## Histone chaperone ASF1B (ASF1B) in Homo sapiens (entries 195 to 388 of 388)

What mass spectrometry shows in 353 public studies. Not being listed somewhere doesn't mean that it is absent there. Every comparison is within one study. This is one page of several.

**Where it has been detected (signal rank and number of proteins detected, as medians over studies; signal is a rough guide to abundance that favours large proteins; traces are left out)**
- JJN-3 cells: no. 5000 of 8400 (1 study)
- 1BR3-hTERT cells: no. 4700 of 7400 (1 study)
- MCF10A cells: no. 4700 of 7400 (3 studies, 2300 to 6000)
- KM12SM cells: no. 4600 of 6700 (1 study)
- bone marrow mesenchymal stem cells: no. 4800 of 7100 (1 study)
- KM12C cells: no. 4700 of 6800 (1 study)
- gastric cancer cell lines: no. 5000 of 7500 (1 study)
- HUVEC: no. 5400 of 8500 (1 study)
- LS1034 cells: no. 5200 of 7900 (1 study)
- head and neck squamous cell carcinoma tumor: no. 5700 of 9200 (1 study)
- brain endothelial cells: no. 5500 of 8500 (1 study)
- cardiac endothelial cells: no. 5600 of 8400 (1 study)
- SK-MEL-28 cells: no. 6900 of 11000 (1 study)

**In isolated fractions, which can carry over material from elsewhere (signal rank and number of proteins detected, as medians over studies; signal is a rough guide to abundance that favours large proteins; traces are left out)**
- BEAS-2B cells, cytoplasm: no. 1100 of 3800 (1 study)

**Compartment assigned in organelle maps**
- nucleus: U2OS cells, NCI-H2009 cells, NCI-H727 cells
- cytosol: NCI-H1975 cells, HEK293 cells

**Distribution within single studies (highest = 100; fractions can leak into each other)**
- haematopoietic and lymphoid cancer cell lines 100, endometrium cancer cell lines 85, prostate cancer cell lines 67, large intestine cancer cell lines 66, down to pleura cancer cell lines 16
- HCC70 cells 100, MCF7 cells 87, HCC1187 cells 82, LCC2 cells 76, down to BT-549 cells 46
- MCF7 cells 100, SUM149PT cells 85, MDA-MB-157 cells 68, HCC38 cells 65, down to HCC1419 cells 35
- KG-1a cells 100, THP-1 cells 98, SD-1 cells 96, ML-2 cells 95, down to OCI-AML3 cells 42
- RPMI-7951 cells 100, SH-4 cells 87, A375 cells 66, SK-MEL-1 cells 55, down to G-361 cells 43
- KYSE-270 cells 100, COR-L24 cells 77, SU.86.86 cells 41, TT cells 36
- Jurkat cells 100, HEK293T cells 76, CAL-33 cells 60, SK-N-AS cells 46
- Huh7 cells 100, HuH-1 cells 85, Hep3B cells 59, HuH-6 cells 57, down to SNU-182 cells 18
- A431 cells 100, LPS141 cells 91, Jurkat cells 63, MCF7 cells 53, down to SK-MEL-2 cells 19
- MCF7 cells 100, Jurkat cells 57, K562 cells 40, HEK293 cells 38, down to LNCaP cells 2
- Huh7 cells 100, PH5CH-LTm cells 95, PH5CM-LTb1 cells 93, HuH-1 cells 87, down to SNU-182 cells 18

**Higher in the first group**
- human 22Rv1 prostate cancer cells vs human RWPE-1 benign prostate epithelial cells | 22Rv1 prostate cancer cells vs benign RWPE-1 cells, both in MEM | 1.7× (n=3)
- chromatin fraction of human BLaER1 cells | 24 h after induction vs uninduced, both DMSO vehicle | 3.2× (n=3)
- cultured human cells (FamC set) | Torin vs DMSO | 1.4× (n=4)
- crude chromatin fraction of human HEK293 cells | heat shock vs control | 10× (n=3)
- crude chromatin fraction of human HEK293 cells | heat shock followed by recovery vs control | 6.9× (n=3)
- human HEK293 cells | AOX expression in COX6B1 knockout vs COX6B1 knockout | 1.5× (n=3)
- human HEK293 wild-type cells | hypoxia (1% O2, 1 week) vs normoxia (21% O2) | 2× (n=3)
- human HEK293T cells | chronic heat stress 39 °C for 4 days vs 37 °C, wild type | 1.6× (n=3)
- human HEK293T cells | MG132 vs DMSO in complete medium | 1.8× (n=4)
- human HEK293T cells | MG132 vs DMSO in cysteine-free medium | 1.9× (n=4)
- human hTERT-RPE-1 cells synchronised with palbociclib | 6 h (S phase) vs 0 h after release from palbociclib arrest | 1.4× (n=2)
- human hTERT-RPE-1 cells synchronised with palbociclib | 10 h (G2) vs 0 h after release from palbociclib arrest | 1.9× (n=2)
- human hTERT-RPE-1 cells synchronised with palbociclib | 15 h (M/early G1) vs 0 h after release from palbociclib arrest | 1.9× (n=2)
- human induced pluripotent stem cells 201B7 vs human dermal fibroblasts HDF1388 in culture | iPSC 201B7 vs parental dermal fibroblasts | quantified only in iPSC (n=3)
- human induced pluripotent stem cells differentiated into keratinocytes in culture | passage 0 vs day 17 of differentiation | 1.7× (n=5)
- early-stage non-small cell lung cancer tumours | squamous cell carcinoma vs adenocarcinoma | 1.4× (n=32)
- early-stage non-small cell lung cancer tumours | large cell carcinoma vs adenocarcinoma | 1.4× (n=22)
- early-stage non-small cell lung cancer tumours | large cell neuroendocrine carcinoma vs adenocarcinoma | 2.8× (n=10)
- human MCF7 breast cancer cells | long-term estrogen-deprived (LTED) vs parental, both serum-starved and unstimulated | 1.6× (n=3)
- human MDA-MB-231 triple-negative breast cancer cells | cisplatin-resistant vs cisplatin-sensitive | quantified only in cisplatin resistant (n=3)
- human PaTu-8988T pancreatic cancer cells | 5 uM brequinar (24 h) vs DMSO | 1.4× (n=3)
- human SK-N-BE2 neuroblastoma cells | VZV infection (48 h) vs uninfected | 1.8× (n=12)
- human THP-1 cells | DYRK1A inhibitor SM13797 (24 h) vs DMSO | 1.3× (n=3)
- human TOV-112D ovarian cancer cells treated with transfection reagent | tRNALeu(TAA) transfection vs no tRNA, both with 100 nM camptothecin | 1.5× (n=3)
- human U1 promonocytic cells latently infected with HIV-1 | DON vs untreated | 1.3× (n=3)
- human U251 glioblastoma cells under continuous temozolomide treatment | temozolomide for 3 days vs untreated | 1.7× (n=5)
- human U251 glioblastoma cells under continuous temozolomide treatment | temozolomide for 6 days vs untreated | 1.9× (n=5)
- human U-2 OS osteosarcoma cells | 32 °C vs 37 °C in non-silencing control cells | 1.8× (n=4)
- human U-2 OS osteosarcoma cells | 32 °C vs 37 °C in CPSF6 knockdown cells | 2.3× (n=4)

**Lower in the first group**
- human 1BR3-hTERT immortalized fibroblasts | 6 Gy irradiation (48 h) vs untreated, in PBRM1 knockout cells | 6.6× (n=2)
- human A375 melanoma cells | vemurafenib (24 h) vs untreated | 2.1× (n=3)
- human A549 lung epithelial cells | A. baumannii outer membrane vesicles (100 μg/ml, 3 h) vs PBS | 2.5× (n=5)
- human A549 cells | influenza A virus infection (18 h) vs mock | 2.1× (n=3)
- human A549-ACE2 cells | SARS-CoV-2 infection (24 h) vs mock | 2× (n=4)
- human A673 Ewing sarcoma cells with doxycycline-inducible EWSR1-FLI1 shRNA | doxycycline-induced EWSR1-FLI1 knockdown vs untreated | 1.5× (n=3)
- chromatin fraction of human BLaER1 cells | ML-792 (SUMOi) vs DMSO, 24 h after induction | 1.8× (n=3)
- human Calu-3 lung adenocarcinoma cells | ancestral SARS-CoV-2 (3 days) vs UV-inactivated ancestral virus | 1.7× (n=3)
- human Calu-3 lung adenocarcinoma cells | ancestral SARS-CoV-2 (3 days) vs not infected | 1.8× (n=3)
- human Calu-3 lung adenocarcinoma cells | alpha variant SARS-CoV-2 (3 days) vs not infected | 2× (n=3)
- human Calu-3 lung adenocarcinoma cells | ancestral SARS-CoV-2 (7 days) vs UV-inactivated ancestral virus | 1.5× (n=3); this study has 2 more such comparisons
- human CD4+ T cells infected in vitro with wild-type HIV-1 | tazemetostat vs DMSO, wild-type HIV-1 infection | 2.5× (n=6)
- 10-week cortical organoids differentiated from human induced pluripotent stem cells vs human induced pluripotent stem cells (UCLiOO017-A-1 line) | cortical organoids (IDMA medium) vs undifferentiated iPSCs | quantified only in iPSC (n=3)
- cultured human cells (FamC set) | Torin plus ATR inhibitor vs Torin alone | 1.6× (n=4)
- cultured human cells (FamB set) | Torin plus ATR inhibitor vs Torin alone | 2.2× (n=4)
- cultured human cells | FBL knockdown vs scrambled control, 96 h | 1.5× (n=3)
- embryoid bodies differentiated from human H9 embryonic stem cells vs human H9 embryonic stem cells | embryoid body differentiation vs undifferentiated stem cells | 1.5× (n=3)
- human EW-22 Ewing sarcoma cells with doxycycline-inducible EWSR1-FLI1 shRNA | doxycycline-induced EWSR1-FLI1 knockdown vs untreated | 2.6× (n=3)
- patient-derived GNS166 glioma stem cells cultured as adherent neural stem cell cultures | 5 µM FRB44 vs untreated | 1.9× (n=4)
- patient-derived GNS166 glioma stem cells cultured as adherent neural stem cell cultures | 5 µM FRB56 vs untreated | 2× (n=4)
- human HCC827 lung adenocarcinoma cells | gefitinib-resistant HCC827/GR vs parental HCC827 | quantified only in HCC827 parental (n=3)
- human HCCLM3 hepatocellular carcinoma cells | TGFB1 (10 ng/mL, 48 h) vs untreated | 2.2× (n=3)
- human HEK293 cells | BI03058451 (1 µM, 24 h) vs DMSO | 2.8× (n=3)
- human HEK293 cells | cycloheximide (100 µg/ml, 24 h) vs DMSO | 2.9× (n=3)
- human HEK293 cells | CC-885 (1 µM, 24 h) vs DMSO | 2.8× (n=3)
- human HEK293T cells | chronic heat stress 39 °C for 1 day vs 37 °C, Hsp90α knockout | 1.5× (n=3)
- human HEK293T cells | chronic heat stress 39 °C for 1 day vs 37 °C, Hsp90β knockout | 1.5× (n=3)
- human HEK293T cells | DMAC1 knockout vs wild type | 1.8× (n=3)
- human HepG2 hepatoma cells | diclofenac vs DMSO vehicle | 1.9× (n=3)
- human HMC3 microglial cells | narciclasine (24 h) vs DMSO | 2.4× (n=3)
- human HMC3 microglial cells | Torin2 (24 h) vs DMSO | 2.1× (n=3)
- human HT29 colorectal cancer cells | PHD2 and GSTP1 double knockout vs control | 2.1× (n=3)
- human Huh7 hepatoma cells | MERS-CoV infection (24 h) vs mock | 1.5× (n=3)
- NP-40-insoluble fraction of human IMR90 lung fibroblasts | replicative senescent vs proliferative, both ATP-supplemented | 2.1× (n=4)
- NP-40-soluble fraction of human IMR90 lung fibroblasts | replicative senescent vs proliferative | 2.6× (n=4)
- NP-40-soluble fraction of human IMR90 lung fibroblasts | replicative senescent vs proliferative, both ATP-supplemented | 2× (n=4)
- total lysate of human IMR90 lung fibroblasts | replicative senescent vs proliferative | quantified only in Proliferative (n=4)
- proliferative early-passage human IMR90 lung fibroblasts | Inflachromene (5 days) vs untreated | quantified only in untreated (n=3)
- proliferative early-passage human IMR90 lung fibroblasts | DMAG-17 (3 days) vs untreated | 1.8× (n=3)
- proliferative early-passage human IMR90 lung fibroblasts | serum starvation (0.01% FBS, 1 day) vs complete medium | 2.8× (n=3)
- proliferative early-passage human IMR90 lung fibroblasts | hydrogen peroxide (2 h, lysed 24 h later) vs untreated | 2.4× (n=3)
- human IMR90 lung fibroblasts | replicative senescence vs proliferative cells | 2.2× (n=4)
- human IMR90 lung fibroblasts | replicative senescence vs proliferative | 1.5× (n=4)
- human IMR90 lung fibroblasts | replicative senescence vs proliferative, both treated with 8 uM Bortezomib for 4 h | 1.7× (n=4)
- human hiPSC-derived Ngn2-induced neurons vs human hiPSCs | Ngn2-induced neurons (18 days) vs hiPSCs | 7.3× (n=2)
- H9 human embryonic stem cells differentiating into induced neurons by NGN2 induction | day 4 vs day 0 of neuronal differentiation | 1.7× (n=2)
- H9 human embryonic stem cells differentiating into induced neurons by NGN2 induction | day 6 vs day 0 of neuronal differentiation | 2.3× (n=2)
- H9 human embryonic stem cells differentiating into induced neurons by NGN2 induction | day 8 vs day 0 of neuronal differentiation | 2.2× (n=2)
- H9 human embryonic stem cells differentiating into induced neurons by NGN2 induction | day 10 vs day 0 of neuronal differentiation | 2.4× (n=2)
- H9 human embryonic stem cells differentiating into induced neurons by NGN2 induction | day 12 vs day 0 of neuronal differentiation | 3.2× (n=2)
- human iPSC-derived cells carrying doxycycline-inducible NGN2, cultured feeder-free | day 7 of neuronal induction vs undifferentiated iPSCs | 2.3× (n=3)
- human iPSC-derived cells carrying doxycycline-inducible NGN2, cultured feeder-free | day 14 of neuronal induction vs undifferentiated iPSCs | 2.8× (n=3)
- human enteroid-derived intestinal epithelial cell monolayers vs human 3D intestinal enteroids | 2D monolayer vs 3D enteroid, both in organoid growth medium | quantified only in 3D OGM (n=3)
- human iPSC-derived cardiomyocytes | day 60 vs day 5 of maturation, wild type | quantified only in WT day 5 (n=3)
- human iPSC-derived cardiomyocytes | day 60 vs day 5 of maturation, cTnC D65A mutant | quantified only in D65A day 5 (n=3)
- human iPSC-derived endothelial cells vs human induced pluripotent stem cells | iPSC-derived endothelial cells (day 21) vs undifferentiated iPSCs | 3.8× (n=3)
- human induced pluripotent stem cells differentiated into keratinocytes in culture | day 17 of differentiation vs day 0 | 3.3× (n=5)
- human KOLF2.1J iPSCs differentiated into neurons in culture | day 7 of neuronal differentiation vs undifferentiated iPSCs | 13× (n=5)
- human KOLF2.1J iPSCs differentiated into neurons in culture | day 14 of neuronal differentiation vs undifferentiated iPSCs | 23× (n=5)
- human KOLF2.1J iPSCs differentiated into neurons in culture | day 21 of neuronal differentiation vs undifferentiated iPSCs | 14× (n=5)
- human KOLF2.1J iPSCs differentiated into neurons in culture | day 28 of neuronal differentiation vs undifferentiated iPSCs | quantified only in day 0 (n=5)
- human Ff-I01 iPSCs differentiated into hepatocyte-like cells in 2D culture | day 4 of differentiation vs day 0 iPSCs | 2.6× (n=2)
- human Ff-I01 iPSCs differentiated into hepatocyte-like cells in 2D culture | day 7 of differentiation vs day 0 iPSCs | 2.2× (n=3)
- human Ff-I01 iPSCs differentiated into hepatocyte-like cells in 2D culture | day 9 of differentiation vs day 0 iPSCs | 2.4× (n=3)
- human Ff-I01 iPSCs differentiated into hepatocyte-like cells in 2D culture | day 11 of differentiation vs day 0 iPSCs | 4.4× (n=3); this study has 3 more such comparisons
- human jejunal enteroids derived from adult stem cells | basal-out suspension culture vs Matrigel culture, both in differentiation medium for 6 days | 1.8× (n=4)
- human jejunal enteroids derived from adult stem cells | apical-out suspension culture vs Matrigel culture, both in differentiation medium for 6 days | quantified only in Matrigel enteroids (n=4)
- human JeKo-1 mantle cell lymphoma cells with CRISPR activation | CTL019 CAR-T cells (3 days) vs no CAR-T cells, non-targeting control | 3.1× (n=3)
- human JMSU1 bladder cancer cells | erdafitinib-resistant vs parental | 1.9× (n=3)
- human K562 leukemia cells | CDS2 knockout vs control sgRNA | 1.6× (n=4)
- human K562 chronic myeloid leukemia cells and their imatinib-resistant derivative ImR | imatinib-resistant ImR vs parental K562, both drug-free | 1.3× (n=4)
- human LNCaP cells grown in charcoal-stripped serum medium | 10 nM R1881 vs ethanol vehicle | quantified only in vehicle (n=3)
- human LNCaP cells | compound T (48 h) vs DMSO | 19× (n=3)
- human LUHMES cells differentiated towards neurons in culture | day 15 of differentiation vs day 0, wild type | 2.7× (n=3)
- human LX-2 hepatic stellate cell line lysates | TGF-β1 vs untreated | 1.8× (n=6)
- human MDA-MB-231 breast cancer cells | palbociclib (7 days) vs DMSO, in serum-containing medium | 2.4× (n=2)
- human MDA-MB-231 breast cancer cells | palbociclib (7 days) vs DMSO, serum-free medium for the last 24 h | 3.3× (n=3)
- human MDA-MB-231BR breast cancer cells | Plasmax vs DMEM culture medium | quantified only in DMEM (n=3)
- human MHH-ES-1 Ewing sarcoma cells with doxycycline-inducible EWSR1-FLI1 shRNA | doxycycline-induced EWSR1-FLI1 knockdown vs untreated | 3× (n=3)
- human MM.1S multiple myeloma cells | palbociclib (24 h) vs DMSO | 1.5× (n=2)
- human MM.1S multiple myeloma cells | YKL-06-102 (24 h) vs DMSO | 1.4× (n=2)
- human MM.1S multiple myeloma cells | E14 (1 µM, 18 h) vs DMSO | 2.4× (n=4)
- human MOLM-14 acute myeloid leukemia cells | 100 nM crenolanib vs DMSO control | 2.2× (n=3)
- human MOLM-14 acute myeloid leukemia cells | crenolanib plus HPI-1 combination vs DMSO control | 3.8× (n=3)
- human NCI-H1944 lung adenocarcinoma cells | IFN-γ (24 h) vs no IFN-γ, both with PTP4A1 siRNA | 1.6× (n=3)
- human NCI-H1944 lung adenocarcinoma cells | IFN-γ (48 h) vs no IFN-γ, both with PTP4A1 siRNA | 2.3× (n=3)
- human NCI-H660 cells | compound T (48 h) vs DMSO | 1.7× (n=3)
- human OMM2.5 uveal melanoma cells expressing Cas9 with a doxycycline-inducible CDS2 sgRNA | doxycycline-induced CDS2 knockout vs DMSO vehicle | 2.2× (n=3)
- human high-grade serous ovarian cancer cells | BCL2 inhibitor (72 h) vs DMSO | quantified only in DMSO (n=3)
- human PANC-1 pancreatic carcinoma cells | vvDD-IL2 vaccinia virus infection vs mock | 1.9× (n=4)
- human PANC-1 pancreatic cancer cells | PRLX-93936 (500 nM, 10 h) vs DMSO | 1.7× (n=3)
- human PANC-1 pancreatic cancer cells | RMC-7977 (168 h) vs DMSO | 1.6× (n=3)
- human pancreatic ductal adenocarcinoma cells | sotorasib (3 days) vs DMSO | 1.7× (n=3)
- human pancreatic ductal adenocarcinoma cells | JWJ-01-306 (3 days) vs DMSO | 1.6× (n=3)
- human pancreatic ductal adenocarcinoma cells | sotorasib (5 days) vs DMSO | 2.5× (n=3)
- human PaTu-8902 pancreatic cancer cells | 500 nM brequinar (7 days) vs DMSO | 1.8× (n=3)
- human PC3 cells | compound T (48 h) vs DMSO | 15× (n=3)
- human PC-3 prostate cancer cells | β-boswellic acid (50 µM, 48 h) vs untreated | 3.8× (n=3)
- human ReNcell neural stem cells differentiated into neurons | day 3 vs day 0 of neuronal induction, 2D culture | 9.2× (n=2)
- human ReNcell neural stem cells differentiated into neurons | day 8 vs day 0 of neuronal induction, 2D culture | 9.4× (n=2)
- human ReNcell neural stem cells differentiated into neurons | day 18 vs day 0 of neuronal induction, 2D culture | 4.4× (n=2)
- human ReNcell neural stem cells differentiated into neurons | day 3 vs day 0 of neuronal induction, 3D culture | 2.1× (n=2)
- human ReNcell neural stem cells differentiated into neurons | day 18 vs day 0 of neuronal induction, 3D culture | 2.1× (n=2)
- human RWPE-1 benign prostate epithelial cells | KSFM vs MEM culture medium in RWPE-1 cells | 1.9× (n=3)
- human SH-SY5Y neuroblastoma cells | retinoic acid in 10% FBS for 6 days vs undifferentiated | 1.9× (n=3)
- human SH-SY5Y neuroblastoma cells | retinoic acid then retinoic acid plus TPA in 10% FBS for 6 days vs undifferentiated | 2.2× (n=3)
- human SH-SY5Y neuroblastoma cells | differentiation for 10 days vs undifferentiated, wild type | quantified only in WT undifferentiated (n=3)
- human SW1222 colorectal cancer cells | acidic pH 6.4 vs pH 7.4, both in hypoxia | 2× (n=3)
- human SW620 colorectal adenocarcinoma cells vs human SW480 colorectal adenocarcinoma cells | SW620 vs SW480 cells | 1.3× (n=3)
- in vitro stimulated primary human T cells | chronic vs acute stimulation at day 6 | 2× (n=3)
- human THP-1 cells | Semliki Forest virus infection vs mock | 2.1× (n=4)
- culture supernatant of human THP-1 cells | TNF plus cycloheximide (4 h) vs before treatment | 1.9× (n=4)
- culture supernatant of human THP-1 cells | TNF plus cycloheximide (24 h) vs before treatment | 2.1× (n=4)

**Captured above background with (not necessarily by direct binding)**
- streptavidin pull-downs of biotinylated proteins from human A375 melanoma cells expressing TurboID-HMGB2 vs streptavidin pull-downs of biotinylated proteins from human A375 melanoma cells expressing nuclear-localized TurboID | TurboID-HMGB2 pull-down vs nuclear-localized TurboID control | 2× (n=3)
- streptavidin pull-downs of biotinylated proteins from human AD-293 cells transiently expressing BirA* fusions, grown with biotin | BirA*-TLK2 pull-down vs BirA* alone | 8.6× (n=9)
- anti-GFP pull-downs from human HEK293 cells | GFP-NRBP1 pull-down vs wild-type cells (no GFP), both treated with 0.5 M sorbitol for 30 min | 2.4× (n=5, technical repeats)
- pull-downs with recombinant K57A-Rlig1 from lysates of human HEK293 Rlig1-knockout cells vs pull-downs with beads alone from lysates of human HEK293 Rlig1-knockout cells | K57A-Rlig1 pull-down vs bead control, menadione-treated cells | quantified only in K57A-Rlig1 (n=3)
- GlcNAz click-chemistry pull-downs from human HEK293T cells | GlcNAz labeling vs no GlcNAz | 5.7× (n=3)
- nucleic acid affinity pull-downs from lysates of human THP-1 cells | poly(I:C) vs poly(C) | quantified only in poly(I:C) (n=4)
- streptavidin pull-downs from human U2OS Flp-In T-REx cells expressing TurboID fusions, induced with tetracycline for 24 h | TurboID-Δ133p53α pull-down vs TurboID alone | quantified only in Δ133p53α (n=3)
- streptavidin pull-downs from human U2OS Flp-In T-REx cells expressing TurboID fusions, induced with tetracycline for 24 h | TurboID-Δ133p53β pull-down vs TurboID alone | quantified only in Δ133p53β (n=3)
- streptavidin pull-downs from human U2OS Flp-In T-REx cells expressing TurboID fusions, induced with tetracycline for 24 h | TurboID-Δ40p53α pull-down vs TurboID alone | quantified only in Δ40p53α (n=3)

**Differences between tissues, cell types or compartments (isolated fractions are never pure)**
- Homo sapiens | immortalized HCMEC/D3 cells vs primary HBMVEC | 2× higher (n=3)
- human neural stem cells | nucleus vs whole cell input | 1.5× lower (n=4)
- human neural stem cells | nucleus vs cytosol | 1.7× lower (n=4)

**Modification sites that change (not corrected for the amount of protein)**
- S198 phosphorylation (Q9NVP2): human HMEC-1 microvascular endothelial cells | cardiac progenitor cell EVs (30 min) vs PBS | 2.2× lower (n=3)
- S198 phosphorylation (Q9NVP2): human ML-1 cells | 10% serum (10 min) vs untreated | 2.3× lower (n=4)
- S198 phosphorylation (Q9NVP2): human RPE-1 retinal pigment epithelial cells | DYRK1A(WT)-SFB overexpression vs parental | 6.7× lower (n=4)
- S198 phosphorylation (Q9NVP2): human RPE-1 retinal pigment epithelial cells | kinase-dead DYRK1A(K188R)-SFB vs wild-type DYRK1A-SFB overexpression | 4.8× higher (n=4)
- T179 phosphorylation (Q9NVP2): human BL-2 Burkitt lymphoma cells | 30 min anti-IgM stimulation vs unstimulated, both with DMSO solvent | 1.5× lower (n=2)
- T179 phosphorylation (Q9NVP2): human NCI-H358 lung cancer cells | MRTX1257 (24 h) vs DMSO | 1.5× lower (n=4)
- T179 phosphorylation (Q9NVP2): human HaCaT cells | 10% serum (10 min) vs untreated | 5.8× lower (n=4)
- T179 phosphorylation (Q9NVP2): human Jurkat T cells | activation for 15 min vs unstimulated | 2.2× lower (n=3)
- T179 phosphorylation (Q9NVP2): human Jurkat T cells | activation for 6 h vs unstimulated | 4.3× lower (n=3)
- T179 phosphorylation (Q9NVP2): human MIA PaCa-2 pancreatic cancer cells | MRTX1257 (24 h) vs DMSO | 2.1× lower (n=4)
- T179 phosphorylation (Q9NVP2): human pancreatic ductal adenocarcinoma cells | copanlisib (24 h) vs vehicle control (24 h) | 2.1× lower (n=3)
- T179 phosphorylation (Q9NVP2): human pancreatic ductal adenocarcinoma cells | copanlisib plus subasumstat (24 h) vs vehicle control (24 h) | 1.9× lower (n=3)
- T179 phosphorylation (Q9NVP2): human SW837 colorectal cancer cells | MRTX1257 (24 h) vs DMSO | 1.4× lower (n=4)